== PE O-18:1_17:1 ==

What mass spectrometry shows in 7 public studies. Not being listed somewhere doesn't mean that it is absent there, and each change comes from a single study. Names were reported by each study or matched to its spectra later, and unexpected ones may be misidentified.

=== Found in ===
- skeletal muscle (Danio rerio): 1 study
- whole body (Haemonchus contortus): 1 study
- tongue (Homo sapiens): 1 study
- HCT116 spheroids (Homo sapiens): 1 study
- HT-29 spheroids (Homo sapiens): 1 study
- RCC4 cells (Homo sapiens): 1 study
- dorsolateral prefrontal cortex (Homo sapiens): 1 study
- liver (Mus musculus): 1 study